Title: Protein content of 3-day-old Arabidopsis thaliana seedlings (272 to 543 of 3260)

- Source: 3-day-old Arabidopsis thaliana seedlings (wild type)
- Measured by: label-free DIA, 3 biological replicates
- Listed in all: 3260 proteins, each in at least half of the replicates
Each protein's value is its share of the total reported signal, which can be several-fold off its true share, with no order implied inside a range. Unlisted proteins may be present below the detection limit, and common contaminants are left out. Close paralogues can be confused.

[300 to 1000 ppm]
- AATP2 – ADP,ATP carrier protein 2, chloroplastic [P92935]
- ACT7 – Actin-7 [P53492]
- ACX3 – Acyl-coenzyme A oxidase 3, peroxisomal [P0CZ23]
- ADH2 – Alcohol dehydrogenase class-3 [Q96533]
- ADK1 – Adenosine kinase 1 [Q9SF85]
- ALDH11A3 – NADP-dependent glyceraldehyde-3-phosphate dehydrogenase [Q1WIQ6]
- ANN1 – Annexin D1 [Q9SYT0]
- APA2 – Aspartic proteinase A2 [Q8VYL3]
- APM1 – Aminopeptidase M1 [Q8VZH2]
- ASP5 – Aspartate aminotransferase, chloroplastic [P46248]
- At1g09310 – T31J12.3 protein [AT1G09310]
- At1g09620 – Leucine--tRNA ligase, cytoplasmic [F4I116]
- At1g24360 – 3-oxoacyl-[acyl-carrier-protein] reductase, chloroplastic [P33207]
- At1g53240 – Malate dehydrogenase 1, mitochondrial [Q9ZP06]
- At1g62020 – Coatomer subunit alpha-1 [Q94A40]
- At1g75600/HTR4 – Histone H3-like 3 [Q9LR02]
- At2g31390 – Probable fructokinase-1 [Q9SID0]
- At3g47520 – Malate dehydrogenase, chloroplastic [Q9SN86]
- At5g06290 – 2-Cys peroxiredoxin BAS1-like, chloroplastic [Q9C5R8]
- At5g19510 – Elongation factor 1-beta 2 [Q9SCX3]
- AT5G19770.1
- At5g26280 – AT5g26280/T19G15_130 [AT5G26280]
- At5g28840 – GDP-mannose 3,5-epimerase [Q93VR3]
- AT5G44020.1
- ATPD – ATP synthase subunit delta, chloroplastic [Q9SSS9]
- AXS2 – UDP-D-apiose/UDP-D-xylose synthase 2 [Q9SGE0]
- Biognosys
- CCOAOMT1 – Caffeoyl-CoA O-methyltransferase 1 [O49499]
- CFBP1 – Fructose-1,6-bisphosphatase 1, chloroplastic [P25851]
- CHC1 – Clathrin heavy chain 1 [Q0WNJ6]
- CLPC1 – Chaperone protein ClpC1, chloroplastic [Q9FI56]
- CP31A – 31 kDa ribonucleoprotein, chloroplastic [Q04836]
- CPX1 – Coproporphyrinogen-III oxidase 1, chloroplastic [Q9LR75]
- CSP41B – Chloroplast stem-loop binding protein of 41 kDa b, chloroplastic [Q9SA52]
- CYP18-4 – Peptidyl-prolyl cis-trans isomerase CYP18-4 [Q42406]
- DAP – LL-diaminopimelate aminotransferase, chloroplastic [Q93ZN9]
- DHAR1 – Glutathione S-transferase DHAR1, mitochondrial [Q9FWR4]
- DIM – Delta(24)-sterol reductase [Q39085]
- ELF5A-2 – Eukaryotic translation initiation factor 5A-2 [Q93VP3]
- FER1 – Ferritin-1, chloroplastic [Q39101]
- FIB2 – rRNA 2'-O-methyltransferase fibrillarin 2 [Q94AH9]
- FTSH5 – ATP-dependent zinc metalloprotease FTSH 5, chloroplastic [Q9FH02]
- GDH2 – Glutamate dehydrogenase 2 [Q38946]
- GER3 – Germin-like protein subfamily 3 member 3 [P94072]
- GLB1 – Nitrogen regulatory protein P-II homolog [Q9ZST4]
- GLDP1 – Glycine dehydrogenase (decarboxylating) 1, mitochondrial [Q94B78]
- GLU2 – Ferredoxin-dependent glutamate synthase 2, chloroplastic [Q9T0P4]
- GRF10 – 14-3-3-like protein GF14 epsilon [P48347]
- GSTF2 – Glutathione S-transferase F2 [P46422]
- GSTF8 – Glutathione S-transferase F8, chloroplastic [Q96266]
- HEMB1 – Delta-aminolevulinic acid dehydratase 1, chloroplastic [Q9SFH9]
- HEME2 – Uroporphyrinogen decarboxylase 2, chloroplastic [O22886]
- HOL1 – Thiocyanate methyltransferase 1 [Q0WP12]
- HSP70-10 – Heat shock 70 kDa protein 10, mitochondrial [Q9LDZ0]
- HSP70-4 – Heat shock 70 kDa protein 4 [Q9LHA8]
- HSP70-9 – Heat shock 70 kDa protein 9, mitochondrial [Q8GUM2]
- ISPG – 4-hydroxy-3-methylbut-2-en-1-yl diphosphate synthase (ferredoxin), chloroplastic [F4K0E8]
- LFNR1 – Ferredoxin--NADP reductase, leaf isozyme 1, chloroplastic [Q9FKW6]
- LHCB3 – Chlorophyll a-b binding protein 3, chloroplastic [Q9S7M0]
- LOX1 – Linoleate 9S-lipoxygenase 1 [Q06327]
- MDAR1 – Monodehydroascorbate reductase 1, peroxisomal [Q9LFA3]
- MPPalpha1 – Probable mitochondrial-processing peptidase subunit alpha-1, mitochondrial [Q9ZU25]
- MTHFR1 – Methylenetetrahydrofolate reductase (NADH) 1 [Q9SE60]
- NAI2 – TSA1-like protein [Q9LSB4]
- NDPK2 – Nucleoside diphosphate kinase II, chloroplastic [O64903]
- NOP2A – 25S rRNA (cytosine-C(5))-methyltransferase NOP2A [Q9FG73]
- OASA1 – Cysteine synthase 1 [P47998]
- PER12 – Peroxidase 12 [Q96520]
- petC – Cytochrome b6-f complex iron-sulfur subunit, chloroplastic [Q9ZR03]
- PGM1 – 2,3-bisphosphoglycerate-independent phosphoglycerate mutase 1 [O04499]
- PHB3 – Prohibitin-3, mitochondrial [O04331]
- PLAT2 – PLAT domain-containing protein 2 [Q9SIE7]
- PMDH1 – Malate dehydrogenase 1, peroxisomal [O82399]
- PRXQ – Peroxiredoxin Q, chloroplastic [Q9LU86]
- PSAL – Photosystem I reaction center subunit XI, chloroplastic [Q9SUI4]
- psbE – Cytochrome b559 subunit alpha [P56779]
- PSBQ1 – Oxygen-evolving enhancer protein 3-1, chloroplastic [Q9XFT3]
- PURA – Adenylosuccinate synthetase, chloroplastic [Q96529]
- RACK1C – Small ribosomal subunit protein RACK1x [Q9LV28]
- RBG7 – Glycine-rich RNA-binding protein 7 [Q03250]
- RD21A – Cysteine proteinase RD21A [P43297]
- RHM1 – Trifunctional UDP-glucose 4,6-dehydratase/UDP-4-keto-6-deoxy-D-glucose 3,5-epimerase/UDP-4-keto-L-rhamnose-reductase RHM1 [Q9SYM5]
- RPI3 – Probable ribose-5-phosphate isomerase 3, chloroplastic [Q9S726]
- RPL13 – Large ribosomal subunit protein uL13c [Q9SYL9]
- RPL15 – Large ribosomal subunit protein uL15c [P25873]
- RPL15A – Large ribosomal subunit protein eL15z [O23515]
- rpl2-A – Large ribosomal subunit protein uL2cz/uL2cy [P56791]
- RPL21 – Large ribosomal subunit protein bL21c [P51412]
- RPL21A – Large ribosomal subunit protein eL21z/eL21y [Q43291]
- RPL26A – Large ribosomal subunit protein uL24z [P51414]
- RPL32A – Large ribosomal subunit protein eL32z [P49211]
- RPL32B – Large ribosomal subunit protein eL32y [Q9FHG2]
- RPL34A – Large ribosomal subunit protein eL34z [Q42351]
- RPL38A – Large ribosomal subunit protein eL38z/eL38y [O22860]
- RPL3A – Large ribosomal subunit protein uL3c [Q9SKX4]
- RPL4D – Large ribosomal subunit protein uL4y [P49691]
- RPL9 – Large ribosomal subunit protein bL9c [P25864]
- RPS10A – Small ribosomal subunit protein eS10z [Q9SW09]
- RPS12C – Small ribosomal subunit protein eS12y [Q9SKZ3]
- RPS17D – Small ribosomal subunit protein eS17w [Q9LZ17]
- rps19 – Small ribosomal subunit protein uS19c [P56808]
- RPS26A – Small ribosomal subunit protein eS26y [P49206]
- rps3 – Small ribosomal subunit protein uS3c [P56798]
- rps5 – Small ribosomal subunit protein uS5c [P93014]
- RPS7C – Small ribosomal subunit protein eS7x [Q8LD03]
- RPT4B – 26S proteasome regulatory subunit S10B homolog B [Q9MAK9]
- THI1 – Thiamine thiazole synthase, chloroplastic [Q38814]
- TIF3A1 – Eukaryotic translation initiation factor 3 subunit A [Q9LD55]
- TSN2 – Ribonuclease TUDOR 2 [Q9FLT0]
- VDAC2 – Mitochondrial outer membrane protein porin 2 [Q9FJX3]
- YchF1 – Obg-like ATPase 1 [Q9SA73]

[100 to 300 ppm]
- AAE3 – Oxalate--CoA ligase [Q9SMT7]
- ACLB-2 – ATP-citrate synthase beta chain protein 2 [Q9FGX1]
- ACX1 – Peroxisomal acyl-coenzyme A oxidase 1 [O65202]
- AED3 – Aspartyl protease AED3 [O04496]
- ALAAT1 – Alanine aminotransferase 1, mitochondrial [F4I7I0]
- ALATS – Alanine--tRNA ligase [P36428]
- ALDH7B4 – Aldehyde dehydrogenase family 7 member B4 [Q9SYG7]
- APS1 – Glucose-1-phosphate adenylyltransferase small subunit, chloroplastic [P55228]
- APS3 – ATP-sulfurylase 3, chloroplastic [O23324]
- APX3 – L-ascorbate peroxidase 3 [Q42564]
- ASP2 – Aspartate aminotransferase, cytoplasmic isozyme 1 [P46645]
- At1g04170 – protein-synthesizing GTPase [AT1G04170]
- At1g12010 – 1-aminocyclopropane-1-carboxylate oxidase 3 [O65378]
- At1g54780 – UPF0603 protein At1g54780, chloroplastic [Q9ZVL6]
- At1g70730 – Probable phosphoglucomutase, cytoplasmic 2 [Q9SGC1]
- AT1G70770.1
- At1g76160 – Pectinesterase, putative [AT1G76160]
- At2g20360 – NADH dehydrogenase [ubiquinone] 1 alpha subcomplex subunit 9, mitochondrial [Q9SK66]
- At2g21250 – NAD(P)-linked oxidoreductase superfamily protein [AT2G21250]
- At2g22230 – 3-hydroxyacyl-[acyl-carrier-protein] dehydratase [AT2G22230]
- AT2G34430.1
- At2g37660 – Uncharacterized protein At2g37660, chloroplastic [O80934]
- At3g11710 – Lysine--tRNA ligase, cytoplasmic [Q9ZPI1]
- At3g12390 – Nascent polypeptide-associated complex subunit alpha-like protein 1 [Q9LHG9]
- AT3G12670.1
- At3g15360 – Thioredoxin M4, chloroplastic [Q9SEU6]
- At3g20370 – TRAF-like family protein [AT3G20370]
- At3g52990 – Pyruvate kinase [AT3G52990]
- AT3G53990.1
- At3g55410 – 2-oxoglutarate dehydrogenase, E1 subunit-like protein [AT3G55410]
- At3g62560 – small monomeric GTPase [AT3G62560]
- At4g10480 – Nascent polypeptide-associated complex subunit alpha-like protein 4 [Q9SZY1]
- At4g31480 – Coatomer subunit beta-1 [Q9SV21]
- At4g34450 – Coatomer subunit gamma [Q0WW26]
- At5g07030 – Peptidase A1 domain-containing protein [AT5G07030]
- At5g13450 – ATP synthase subunit O, mitochondrial [Q96251]
- AT5G19820.1
- At5g27470 – Serine--tRNA ligase, cytoplasmic [Q39230]
- AT5G36700.1
- At5g55070 – Dihydrolipoyllysine-residue succinyltransferase component of 2-oxoglutarate dehydrogenase complex 1, mitochondrial [Q9FLQ4]
- ATPC – ATP synthase subunit gamma, mitochondrial [Q96250]
- BCA4 – Beta carbonic anhydrase 4 [Q94CE4]
- BIP2 – Heat shock 70 kDa protein BIP2 [Q39043]
- BTR1 – Protein BTR1 [Q9LZ82]
- CAD9 – Probable cinnamyl alcohol dehydrogenase 9 [P42734]
- CAP1 – Cyclase-associated protein 1 [O65902]
- CAS – Calcium sensing receptor, chloroplastic [Q9FN48]
- CCT1 – T-complex protein 1 subunit alpha [P28769]
- CCT6B – T-complex protein 1 subunit zeta 2 [Q8L7N0]
- CHLD – Magnesium-chelatase subunit ChlD, chloroplastic [Q9SJE1]
- clpP1 – Chloroplastic ATP-dependent Clp protease proteolytic subunit 1 [P56772]
- CLPR3 – ATP-dependent Clp protease proteolytic subunit-related protein 3, chloroplastic [Q8L770]
- COG1 – Conserved oligomeric Golgi complex subunit 1 [Q9FFF3]
- CRD1 – Magnesium-protoporphyrin IX monomethyl ester [oxidative] cyclase, chloroplastic [Q9M591]
- CSY3 – Citrate synthase 3, peroxisomal [Q9SJH7]
- CSY4 – Citrate synthase 4, mitochondrial [P20115]
- CYP73A5 – Trans-cinnamate 4-monooxygenase [P92994]
- CYSC1 – Bifunctional L-3-cyanoalanine synthase/cysteine synthase C1, mitochondrial [Q9S757]
- DHAD – Dihydroxy-acid dehydratase, chloroplastic [Q9LIR4]
- DHS2 – Phospho-2-dehydro-3-deoxyheptonate aldolase 2, chloroplastic [Q00218]
- DJ1A – Protein DJ-1 homolog A [Q9FPF0]
- DXR – 1-deoxy-D-xylulose 5-phosphate reductoisomerase, chloroplastic [Q9XFS9]
- EMB1467 – NADH dehydrogenase [ubiquinone] iron-sulfur protein 1, mitochondrial [Q9FGI6]
- EMB2360 – Glutathione reductase, chloroplastic [P42770]
- FBA3 – Fructose-bisphosphate aldolase 3, chloroplastic [Q9ZU52]
- FER3 – Ferritin-3, chloroplastic [Q9LYN2]
- FTSH2 – ATP-dependent zinc metalloprotease FTSH 2, chloroplastic [O80860]
- FTSH8 – ATP-dependent zinc metalloprotease FTSH 8, chloroplastic [Q8W585]
- GAMMACA3 – Gamma carbonic anhydrase 3, mitochondrial [Q94AU7]
- GDH3 – Glycine cleavage system H protein 3, mitochondrial [Q9LQL0]
- GDI1 – Guanosine nucleotide diphosphate dissociation inhibitor 1 [Q96254]
- GLN1-3 – Glutamine synthetase cytosolic isozyme 1-3 [Q9LVI8]
- GRF1 – 14-3-3-like protein GF14 chi [P42643]
- GSTF10 – Glutathione S-transferase F10 [P42761]
- GSTU20 – Glutathione S-transferase U20 [Q8L7C9]
- HCF136 – Photosystem II stability/assembly factor HCF136, chloroplastic [O82660]
- HSP70-14 – Heat shock 70 kDa protein 14 [Q9S7C0]
- HSP90-1 – Heat shock protein 90-1 [P27323]
- HSP90-7 – Endoplasmin homolog [Q9STX5]
- IIL1 – 3-isopropylmalate dehydratase large subunit, chloroplastic [Q94AR8]
- IMPA2 – Importin subunit alpha-2 [F4JL11]
- KAS1 – 3-oxoacyl-[acyl-carrier-protein] synthase I, chloroplastic [P52410]
- LAP1 – Leucine aminopeptidase 1 [P30184]
- LEA29 – Late embryogenesis abundant protein 29 [Q9LW12]
- LFNR2 – Ferredoxin--NADP reductase, leaf isozyme 2, chloroplastic [Q8W493]
- LHCA2 – Photosystem I chlorophyll a/b-binding protein 2, chloroplastic [Q9SYW8]
- LTA2 – Dihydrolipoyllysine-residue acetyltransferase component 4 of pyruvate dehydrogenase complex, chloroplastic [Q9SQI8]
- MDAR2 – Monodehydroascorbate reductase 2 [Q93WJ8]
- ML3 – MD-2-related lipid-recognition protein 3 [Q9FF98]
- MSR4 – Peptide methionine sulfoxide reductase A4, chloroplastic [P54150]
- NADP-ME1 – NADP-dependent malic enzyme 1 [O82191]
- NUDT3 – Nudix hydrolase 3 [Q8L831]
- P23-1 – Co-chaperone protein p23-1 [Q8L7U4]
- PAB1/PAB2 – Proteasome subunit alpha type-2-A [O23708]
- PAB4 – Polyadenylate-binding protein 4 [O22173]
- PAP6 – Plastid-lipid-associated protein 6, chloroplastic [Q9LW57]
- PAS2 – Very-long-chain (3R)-3-hydroxyacyl-CoA dehydratase PASTICCINO 2 [Q8VZB2]
- PATL2 – Patellin-2 [Q56ZI2]
- PDH2 – Pyruvate dehydrogenase E1 component subunit beta-1, mitochondrial [Q38799]
- PER45 – Peroxidase 45 [Q96522]
- PETs – Polyprotein of EF-Ts, chloroplastic [Q9SZD6]
- PFP-ALPHA1 – Pyrophosphate--fructose 6-phosphate 1-phosphotransferase subunit alpha 1 [Q9SYP2]
- PGMP – Phosphoglucomutase, chloroplastic [Q9SCY0]
- PKP2 – Plastidial pyruvate kinase 2 [Q9FLW9]
- PPA6 – Soluble inorganic pyrophosphatase 6, chloroplastic [Q9LXC9]
- PPDK – Pyruvate, phosphate dikinase 1, chloroplastic [O23404]
- PRF2 – Profilin-2 [Q42418]
- PRXIIB – Peroxiredoxin-2B [Q9XEX2]
- PSBQ2 – Oxygen-evolving enhancer protein 3-2, chloroplastic [Q41932]
- PSBR – Photosystem II 10 kDa polypeptide, chloroplastic [P27202]
- PTAC16 – Protein PLASTID TRANSCRIPTIONALLY ACTIVE 16, chloroplastic [Q9STF2]
- PYRE-F – Uridine 5'-monophosphate synthase [Q42586]
- RABD2B – Ras-related protein RABD2b [Q9FPJ4]
- REC1 – Protein REDUCED CHLOROPLAST COVERAGE 1 [F4HS99]
- RFNR1 – Ferredoxin--NADP reductase, root isozyme 1, chloroplastic [Q9M0V6]
- RH37 – DEAD-box ATP-dependent RNA helicase 37 [Q84W89]
- RIDA – Reactive Intermediate Deaminase A, chloroplastic [Q94JQ4]
- RPL10 – Large ribosomal subunit protein uL10c [Q9FY50]
- RPL13AA – Large ribosomal subunit protein uL13z [Q9SFU1]
- rpl14 – Large ribosomal subunit protein uL14c [P56792]
- RPL24B – Large ribosomal subunit protein eL24y [P38666]
- RPL31A/RPL31B – Large ribosomal subunit protein eL31z [Q9SLL7]
- RPL35AC/RPL35AD – Large ribosomal subunit protein eL33y [Q9C912]
- RPL7AA – Large ribosomal subunit protein eL8z [P49692]
- RPL7D – Large ribosomal subunit protein uL30w [Q9LHP1]
- RPN3A – 26S proteasome non-ATPase regulatory subunit 3 homolog A [Q9LNU4]
- RPN5A – 26S proteasome non-ATPase regulatory subunit 12 homolog A [Q9FIB6]
- RPP0B – Large ribosomal subunit protein uL10y [Q42112]
- RPP3B – Large ribosomal subunit protein P3y [Q9LVC9]
- RPS10 – Small ribosomal subunit protein uS10c [Q9LK61]
- RPS13 – Small ribosomal subunit protein uS13c [P42732]
- RPS17 – Small ribosomal subunit protein uS17c [P16180]
- rps2 – Small ribosomal subunit protein uS2c [P56797]
- RPS20A – Small ribosomal subunit protein uS10z/uS10x [P49200]
- RPS23B – Small ribosomal subunit protein uS12y [P49201]
- RPS3A – Small ribosomal subunit protein uS3z [Q9SIP7]
- rps7-A – Small ribosomal subunit protein uS7cz/uS7cy [P61841]
- RPS7A – Small ribosomal subunit protein eS7z [Q9C514]
- RPT6A – 26S proteasome regulatory subunit 8 homolog A [Q9C5U3]
- SAHH2 – Adenosylhomocysteinase 2 [Q9LK36]
- SDH1-1 – Succinate dehydrogenase [ubiquinone] flavoprotein subunit 1, mitochondrial [O82663]
- SEC31B – Protein transport protein SEC31 homolog B [Q8L611]
- SIR – Assimilatory sulfite reductase (ferredoxin), chloroplastic [Q9LZ66]
- SQD1 – UDP-sulfoquinovose synthase, chloroplastic [O48917]
- TIC110 – Protein TIC110, chloroplastic [Q8LPR9]
- TIF3B1 – Eukaryotic translation initiation factor 3 subunit B [Q9C5Z1]
- TIF3E1 – Eukaryotic translation initiation factor 3 subunit E [Q9C5Z3]
- TIG – Trigger factor-like protein TIG, Chloroplastic [Q8S9L5]
- TIL – Temperature-induced lipocalin-1 [Q9FGT8]
- TL29 – Thylakoid lumenal 29 kDa protein, chloroplastic [P82281]
- TMN9 – Transmembrane 9 superfamily member 9 [Q9C5N2]
- TS1 – Threonine synthase 1, chloroplastic [Q9S7B5]
- TUBB5 – Tubulin beta-5 chain [P29513]
- UBA1 – Ubiquitin-activating enzyme E1 1 [P93028]
- UGD3 – UDP-glucose 6-dehydrogenase 3 [Q9LF33]
- UPP – Uracil phosphoribosyltransferase, chloroplastic [Q9M336]
- UXS3 – UDP-glucuronic acid decarboxylase 3 [Q9FIE8]
- VHA-a3 – V-type proton ATPase subunit a3 [Q8W4S4]
- VHA-C – V-type proton ATPase subunit C [Q9SDS7]
- VTE3 – 2-methyl-6-phytyl-1,4-hydroquinone methyltransferase, chloroplastic [Q9LY74]
- XYLA – Xylose isomerase [Q9FKK7]